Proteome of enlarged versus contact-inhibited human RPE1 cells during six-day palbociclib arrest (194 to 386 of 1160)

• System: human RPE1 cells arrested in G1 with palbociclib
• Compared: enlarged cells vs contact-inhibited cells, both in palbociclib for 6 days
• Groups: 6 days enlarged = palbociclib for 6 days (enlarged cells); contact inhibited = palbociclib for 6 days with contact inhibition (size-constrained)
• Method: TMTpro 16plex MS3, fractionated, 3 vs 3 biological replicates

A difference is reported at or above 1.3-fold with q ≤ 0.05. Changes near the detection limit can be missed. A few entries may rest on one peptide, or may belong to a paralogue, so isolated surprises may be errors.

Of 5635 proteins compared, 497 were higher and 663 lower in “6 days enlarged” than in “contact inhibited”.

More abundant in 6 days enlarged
• ECI2 – Enoyl-CoA delta isomerase 2 | 1.8×, 3/3 agree, q=2e-07
• CHMP4C – Charged multivesicular body protein 4c | 1.8×, 3/3 agree, q=0.02
• UAP1 – UDP-N-acetylhexosamine pyrophosphorylase | 1.8×, 3/3 agree, q=4e-07
• ATP8B1 – Phospholipid-transporting ATPase IC | 1.8×, 3/3 agree, q=4e-06
• DIAPH3 – Protein diaphanous homolog 3 | 1.8×, 3/3 agree, q=2e-07
• TPD52L1 – Tumor protein D53 | 1.8×, 3/3 agree, q=2e-06
• PNP – Purine nucleoside phosphorylase | 1.8×, 3/3 agree, q=4e-07
• ATAD3B – ATPase family AAA domain-containing protein 3B | 1.8×, 3/3 agree, q=8e-07
• DPP4 – Dipeptidyl peptidase 4 | 1.8×, 3/3 agree, q=3e-05
• C1orf50 – Uncharacterized protein C1orf50 | 1.8×, 3/3 agree, q=0.001
• CPNE7 – Copine-7 | 1.8×, 3/3 agree, q=0.0001
• ARMC9 – LisH domain-containing protein ARMC9 | 1.8×, 3/3 agree, q=1e-06
• WNT5B – Protein Wnt-5b | 1.8×, 3/3 agree, q=0.0009
• MGST1 – Microsomal glutathione S-transferase 1 | 1.8×, 3/3 agree, q=1e-05
• CALCOCO1 – Calcium-binding and coiled-coil domain-containing protein 1 | 1.8×, 3/3 agree, q=6e-07
• ADISSP – Adipose-secreted signaling protein | 1.8×, 3/3 agree, q=0.0001
• NHERF1 – Na(+)/H(+) exchange regulatory cofactor NHE-RF1 | 1.8×, 3/3 agree, q=7e-08
• ORAI1 – Calcium release-activated calcium channel protein 1 | 1.8×, 3/3 agree, q=0.0006
• USP30 – Ubiquitin carboxyl-terminal hydrolase 30 | 1.8×, 3/3 agree, q=0.007
• NCAPH – Condensin complex subunit 2 | 1.8×, 3/3 agree, q=1e-05
• OGFRL1 – Opioid growth factor receptor-like protein 1 | 1.7×, 3/3 agree, q=0.02
• NCEH1 – Neutral cholesterol ester hydrolase 1 | 1.7×, 3/3 agree, q=2e-07
• RCC1L – RCC1-like G exchanging factor-like protein | 1.7×, 3/3 agree, q=0.02
• MT2A – Metallothionein-2 | 1.7×, 3/3 agree, q=1e-07
• ACAT2 – Acetyl-CoA acetyltransferase, cytosolic | 1.7×, 3/3 agree, q=2e-07
• EFL1 – Elongation factor-like GTPase 1 | 1.7×, 3/3 agree, q=2e-07
• PDE1C – Dual specificity calcium/calmodulin-dependent 3',5'-cyclic nucleotide phosphodiesterase 1C | 1.7×, 3/3 agree, q=1e-05
• HAUS8 – HAUS augmin-like complex subunit 8 | 1.7×, 3/3 agree, q=0.009
• RIGI – Antiviral innate immune response receptor RIG-I | 1.7×, 3/3 agree, q=6e-07
• AKR1B1 – Aldo-keto reductase family 1 member B1 | 1.7×, 3/3 agree, q=1e-07
• SYAP1 – Synapse-associated protein 1 | 1.7×, 3/3 agree, q=3e-07
• SCARB1 – Scavenger receptor class B member 1 | 1.7×, 3/3 agree, q=0.0002
• KPNA2 – Importin subunit alpha-1 | 1.7×, 3/3 agree, q=4e-07
• TMEM179B – Transmembrane protein 179B | 1.7×, 3/3 agree, q=0.02
• LDHB – L-lactate dehydrogenase B chain | 1.7×, 3/3 agree, q=5e-06
• IDI1 – Isopentenyl-diphosphate Delta-isomerase 1 | 1.7×, 3/3 agree, q=3e-06
• UBASH3B – Ubiquitin-associated and SH3 domain-containing protein B | 1.7×, 3/3 agree, q=5e-07
• CLIC4 – Chloride intracellular channel protein 4 | 1.7×, 3/3 agree, q=1e-07
• MVK – Mevalonate kinase | 1.7×, 3/3 agree, q=7e-07
• CKS2 – Cyclin-dependent kinases regulatory subunit 2 | 1.7×, 3/3 agree, q=7e-05
• NOTCH3 – Neurogenic locus notch homolog protein 3 | 1.7×, 3/3 agree, q=0.0002
• FASN – Fatty acid synthase | 1.7×, 3/3 agree, q=2e-07
• SP110 – Sp110 nuclear body protein | 1.7×, 3/3 agree, q=0.0008
• SHPK – Sedoheptulokinase | 1.7×, 3/3 agree, q=0.003
• LPCAT4 – Lysophospholipid acyltransferase LPCAT4 | 1.7×, 3/3 agree, q=0.005
• MAP1A – Microtubule-associated protein 1A | 1.7×, 3/3 agree, q=1e-07
• TXNRD1 – Thioredoxin reductase 1, cytoplasmic | 1.7×, 3/3 agree, q=1e-07
• MEAK7 – MTOR-associated protein MEAK7 | 1.7×, 3/3 agree, q=4e-07
• EPG5 – Ectopic P granules protein 5 homolog | 1.7×, 3/3 agree, q=6e-07
• TMCO1 – Calcium load-activated calcium channel | 1.7×, 3/3 agree, q=5e-05
• HSPB8 – Heat shock protein beta-8 | 1.7×, 3/3 agree, q=0.01
• ME1 – NADP-dependent malic enzyme | 1.6×, 3/3 agree, q=1e-06
• PFN2 – Profilin-2 | 1.6×, 3/3 agree, q=4e-07
• SLC16A2 – Monocarboxylate transporter 8 | 1.6×, 3/3 agree, q=5e-05
• FEN1 – Flap endonuclease 1 | 1.6×, 3/3 agree, q=3e-06
• ANKRD13A – Ankyrin repeat domain-containing protein 13A | 1.6×, 3/3 agree, q=3e-07
• PRUNE2 – Protein prune homolog 2 | 1.6×, 3/3 agree, q=4e-06
• LONP2 – Lon protease homolog 2, peroxisomal | 1.6×, 3/3 agree, q=3e-05
• ABCB10 – ATP-binding cassette sub-family B member 10, mitochondrial | 1.6×, 3/3 agree, q=0.01
• PAAT – ATPase PAAT | 1.6×, 3/3 agree, q=0.02
• ACLY – ATP-citrate synthase | 1.6×, 3/3 agree, q=2e-07
• SFRP1 – Secreted frizzled-related protein 1 | 1.6×, 3/3 agree, q=1e-05
• RAPH1 – Ras-associated and pleckstrin homology domains-containing protein 1 | 1.6×, 3/3 agree, q=2e-07
• RPS6KA1 – Ribosomal protein S6 kinase alpha-1 | 1.6×, 3/3 agree, q=4e-05
• PPIF – Peptidyl-prolyl cis-trans isomerase F, mitochondrial | 1.6×, 3/3 agree, q=1e-06
• MT1E – Metallothionein-1E | 1.6×, 3/3 agree, q=0.0004
• MPP1 – 55 kDa erythrocyte membrane protein | 1.6×, 3/3 agree, q=0.02
• FLNC – Filamin-C | 1.6×, 3/3 agree, q=3e-07
• FADS3 – Fatty acid desaturase 3 | 1.6×, 3/3 agree, q=2e-05
• TUBA4A – Tubulin alpha-4A chain | 1.6×, 3/3 agree, q=2e-06
• MAPKAPK3 – MAP kinase-activated protein kinase 3 | 1.6×, 3/3 agree, q=6e-05
• PYGL – Glycogen phosphorylase, liver form | 1.6×, 3/3 agree, q=2e-07
• NEDD4L – E3 ubiquitin-protein ligase NEDD4-like | 1.6×, 3/3 agree, q=2e-07
• VAMP7 – Vesicle-associated membrane protein 7 | 1.6×, 3/3 agree, q=0.04
• MAN2A1 – Alpha-mannosidase 2 | 1.6×, 3/3 agree, q=6e-07
• GLIPR1 – Glioma pathogenesis-related protein 1 | 1.6×, 3/3 agree, q=0.002
• FBXL2 – F-box/LRR-repeat protein 2 | 1.6×, 3/3 agree, q=0.0001
• PSMG2 – Proteasome assembly chaperone 2 | 1.6×, 3/3 agree, q=0.0008
• STOM – Stomatin | 1.6×, 3/3 agree, q=0.0001
• HERC6 – Probable E3 ubiquitin-protein ligase HERC6 | 1.6×, 3/3 agree, q=0.02
• FDPS – Farnesyl pyrophosphate synthase | 1.6×, 3/3 agree, q=1e-06
• AACS – Acetoacetyl-CoA synthetase | 1.6×, 3/3 agree, q=5e-06
• PTPRB – Receptor-type tyrosine-protein phosphatase beta | 1.6×, 3/3 agree, q=3e-05
• LACTB – Serine beta-lactamase-like protein LACTB, mitochondrial | 1.6×, 3/3 agree, q=3e-07
• HK2 – Hexokinase-2 | 1.6×, 3/3 agree, q=2e-06
• PCYT2 – Ethanolamine-phosphate cytidylyltransferase | 1.6×, 3/3 agree, q=3e-06
• TRIM25 – E3 ubiquitin/ISG15 ligase TRIM25 | 1.6×, 3/3 agree, q=3e-07
• TNFRSF10B – Tumor necrosis factor receptor superfamily member 10B | 1.6×, 3/3 agree, q=0.004
• ACAD11 – Acyl-CoA dehydrogenase family member 11 | 1.6×, 3/3 agree, q=0.0002
• MRPS18C – Small ribosomal subunit protein bS18m | 1.6×, 3/3 agree, q=0.002
• ACOT7 – Cytosolic acyl coenzyme A thioester hydrolase | 1.6×, 3/3 agree, q=3e-07
• ITPK1 – Inositol-tetrakisphosphate 1-kinase | 1.6×, 3/3 agree, q=2e-05
• PSME2 – Proteasome activator complex subunit 2 | 1.6×, 3/3 agree, q=2e-06
• MOV10 – Helicase MOV-10 | 1.6×, 3/3 agree, q=7e-07
• TAOK3 – Serine/threonine-protein kinase TAO3 | 1.6×, 3/3 agree, q=1e-06
• EIF2AK4 – eIF-2-alpha kinase GCN2 | 1.6×, 3/3 agree, q=3e-06
• TFRC – Transferrin receptor protein 1 | 1.6×, 3/3 agree, q=3e-07

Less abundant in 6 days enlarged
• MAZ – Myc-associated zinc finger protein | 2×, 3/3 agree, q=9e-07
• NDEL1 – Nuclear distribution protein nudE-like 1 | 2×, 3/3 agree, q=0.001
• PTMS – Parathymosin | 2×, 3/3 agree, q=4e-06
• TPP1 – Tripeptidyl-peptidase 1 | 2×, 3/3 agree, q=4e-08
• LXN – Latexin | 2×, 3/3 agree, q=4e-07
• PYROXD2 – Pyridine nucleotide-disulfide oxidoreductase domain-containing protein 2 | 2×, 3/3 agree, q=0.001
• NFIX – Nuclear factor 1 X-type | 2×, 3/3 agree, q=0.01
• OS9 – Protein OS-9 | 2×, 3/3 agree, q=3e-07
• P4HA1 – Prolyl 4-hydroxylase subunit alpha-1 | 2×, 3/3 agree, q=2e-07
• FGD4 – FYVE, RhoGEF and PH domain-containing protein 4 | 2×, 3/3 agree, q=3e-07
• GSN – Gelsolin | 2×, 3/3 agree, q=3e-08
• MTFR1 – Mitochondrial fission regulator 1 | 2×, 3/3 agree, q=0.01
• S100A10 – Protein S100-A10 | 2×, 3/3 agree, q=3e-07
• COL5A2 – Collagen alpha-2(V) chain | 2×, 3/3 agree, q=1e-06
• MIF4GD – MIF4G domain-containing protein | 2×, 3/3 agree, q=0.002
• SUMF2 – Inactive C-alpha-formylglycine-generating enzyme 2 | 2×, 3/3 agree, q=4e-08
• DDAH2 – Putative hydrolase DDAH2 | 2×, 3/3 agree, q=5e-08
• ACTA2 – Actin, aortic smooth muscle | 2×, 3/3 agree, q=6e-08
• H2BC11 – Histone H2B type 1-J | 2×, 3/3 agree, q=4e-08
• CNPY4 – Protein canopy homolog 4 | 1.9×, 3/3 agree, q=2e-06
• AP1S2 – AP-1 complex subunit sigma-2 | 1.9×, 3/3 agree, q=0.008
• H2AZ1 – Histone H2A.Z | 1.9×, 3/3 agree, q=7e-08
• CRIPT – Cysteine-rich PDZ-binding protein | 1.9×, 3/3 agree, q=0.005
• JPH2 – Junctophilin-2 | 1.9×, 3/3 agree, q=0.005
• PIAS2 – E3 SUMO-protein ligase PIAS2 | 1.9×, 3/3 agree, q=0.01
• H3-3A – Histone H3.3 | 1.9×, 3/3 agree, q=8e-06
• DPYSL3 – Dihydropyrimidinase-related protein 3 | 1.9×, 3/3 agree, q=4e-08
• BRD3 – Bromodomain-containing protein 3 | 1.9×, 3/3 agree, q=0.0009
• RNASET2 – Ribonuclease T2 | 1.9×, 3/3 agree, q=6e-06
• HEXA – Beta-hexosaminidase subunit alpha | 1.9×, 3/3 agree, q=1e-07
• SELENOH – Selenoprotein H | 1.9×, 3/3 agree, q=2e-06
• BMP1 – Bone morphogenetic protein 1 | 1.9×, 3/3 agree, q=0.0004
• POMK – Protein O-mannose kinase | 1.9×, 3/3 agree, q=0.04
• KANK2 – KN motif and ankyrin repeat domain-containing protein 2 | 1.9×, 3/3 agree, q=4e-08
• FKBP9 – Peptidyl-prolyl cis-trans isomerase FKBP9 | 1.9×, 3/3 agree, q=4e-08
• GNG2 – Guanine nucleotide-binding protein G(I)/G(S)/G(O) subunit gamma-2 | 1.9×, 3/3 agree, q=5e-05
• PIBF1 – Progesterone-induced-blocking factor 1 | 1.9×, 3/3 agree, q=0.004
• PLK2 – Serine/threonine-protein kinase PLK2 | 1.9×, 3/3 agree, q=0.002
• STK17B – Serine/threonine-protein kinase 17B | 1.9×, 3/3 agree, q=0.0008
• FOXG1 – Forkhead box protein G1 | 1.9×, 3/3 agree, q=0.05
• YBX3 – Y-box-binding protein 3 | 1.8×, 3/3 agree, q=4e-07
• PCK2 – Phosphoenolpyruvate carboxykinase [GTP], mitochondrial | 1.8×, 3/3 agree, q=0.03
• PPP1R9B – Neurabin-2 | 1.8×, 3/3 agree, q=3e-07
• PDIA5 – Protein disulfide-isomerase A5 | 1.8×, 3/3 agree, q=5e-07
• ERCC6 – Chimeric ERCC6-PGBD3 protein | 1.8×, 3/3 agree, q=2e-07
• PIAS3 – E3 SUMO-protein ligase PIAS3 | 1.8×, 3/3 agree, q=0.01
• CIRBP – Cold-inducible RNA-binding protein | 1.8×, 3/3 agree, q=2e-07
• SLC44A1 – Choline transporter-like protein 1 | 1.8×, 3/3 agree, q=0.001
• HDGF – Hepatoma-derived growth factor | 1.8×, 3/3 agree, q=2e-06
• CHID1 – Chitinase domain-containing protein 1 | 1.8×, 3/3 agree, q=2e-06
• PLAUR – Urokinase plasminogen activator surface receptor | 1.8×, 3/3 agree, q=3e-06
• FOXS1 – Forkhead box protein S1 | 1.8×, 3/3 agree, q=0.001
• CTSB – Cathepsin B | 1.8×, 3/3 agree, q=5e-08
• P3H4 – Endoplasmic reticulum protein SC65 | 1.8×, 3/3 agree, q=1e-06
• TAGLN – Transgelin | 1.8×, 3/3 agree, q=4e-07
• PTMA – Prothymosin alpha | 1.8×, 3/3 agree, q=7e-06
• PSPH – Phosphoserine phosphatase | 1.8×, 3/3 agree, q=1e-05
• C5orf24 – UPF0461 protein C5orf24 | 1.8×, 3/3 agree, q=0.002
• ARPIN – Arpin | 1.8×, 3/3 agree, q=0.0007
• IFIT2 – Interferon-induced protein with tetratricopeptide repeats 2 | 1.8×, 3/3 agree, q=0.0004
• MDP1 – Magnesium-dependent phosphatase 1 | 1.8×, 3/3 agree, q=0.02
• LMNB1 – Lamin-B1 | 1.8×, 3/3 agree, q=8e-08
• FRMD4A – FERM domain-containing protein 4A | 1.8×, 3/3 agree, q=0.003
• NDRG1 – Protein NDRG1 | 1.8×, 3/3 agree, q=1e-06
• MICALL2 – MICAL-like protein 2 | 1.8×, 3/3 agree, q=0.0002
• NAGA – Alpha-N-acetylgalactosaminidase | 1.8×, 3/3 agree, q=1e-06
• P3H3 – Prolyl 3-hydroxylase 3 | 1.8×, 3/3 agree, q=6e-08
• CAMK1D – Calcium/calmodulin-dependent protein kinase type 1D | 1.8×, 3/3 agree, q=0.0002
• RHOB – Rho-related GTP-binding protein RhoB | 1.8×, 3/3 agree, q=0.0003
• CERCAM – Inactive glycosyltransferase 25 family member 3 | 1.8×, 3/3 agree, q=2e-05
• KLC4 – Kinesin light chain 4 | 1.8×, 3/3 agree, q=0.001
• ERMP1 – Endoplasmic reticulum metallopeptidase 1 | 1.7×, 3/3 agree, q=3e-05
• TNFRSF10D – Tumor necrosis factor receptor superfamily member 10D | 1.7×, 3/3 agree, q=0.0002
• SH3BGRL – Adapter SH3BGRL | 1.7×, 3/3 agree, q=2e-06
• INTS7 – Integrator complex subunit 7 | 1.7×, 3/3 agree, q=0.01
• EP400 – E1A-binding protein p400 | 1.7×, 3/3 agree, q=0.04
• POGLUT2 – Protein O-glucosyltransferase 2 | 1.7×, 3/3 agree, q=1e-05
• SYNPO – Synaptopodin | 1.7×, 3/3 agree, q=4e-06
• HMGN4 – High mobility group nucleosome-binding domain-containing protein 4 | 1.7×, 3/3 agree, q=5e-07
• CEMIP – Cell migration-inducing and hyaluronan-binding protein | 1.7×, 3/3 agree, q=3e-06
• TMED3 – Transmembrane emp24 domain-containing protein 3 | 1.7×, 3/3 agree, q=4e-07
• CADM4 – Cell adhesion molecule 4 | 1.7×, 3/3 agree, q=0.002
• PCCA – Propionyl-CoA carboxylase alpha chain, mitochondrial | 1.7×, 3/3 agree, q=0.001
• H3-7 – Histone H3-7 | 1.7×, 3/3 agree, q=0.0005
• DNAH5 – Dynein axonemal heavy chain 5 | 1.7×, 3/3 agree, q=3e-05
• AASS – Alpha-aminoadipic semialdehyde synthase, mitochondrial | 1.7×, 3/3 agree, q=4e-07
• DNAJC14 – DnaJ homolog subfamily C member 14 | 1.7×, 3/3 agree, q=0.01
• HSP90B1 – Endoplasmin | 1.7×, 3/3 agree, q=1e-07
• PDIA4 – Protein disulfide-isomerase A4 | 1.7×, 3/3 agree, q=1e-07
• P3H2 – Prolyl 3-hydroxylase 2 | 1.7×, 3/3 agree, q=2e-05
• PDIA3 – Protein disulfide-isomerase A3 | 1.7×, 3/3 agree, q=1e-07
• NOPCHAP1 – NOP protein chaperone 1 | 1.7×, 3/3 agree, q=0.0008
• PLBD2 – Putative phospholipase B-like 2 | 1.7×, 3/3 agree, q=5e-06
• ANO6 – Anoctamin-6 | 1.7×, 3/3 agree, q=1e-06
• HDAC6 – Protein deacetylase HDAC6 | 1.7×, 3/3 agree, q=0.0003
• LMAN1 – Protein ERGIC-53 | 1.7×, 3/3 agree, q=3e-07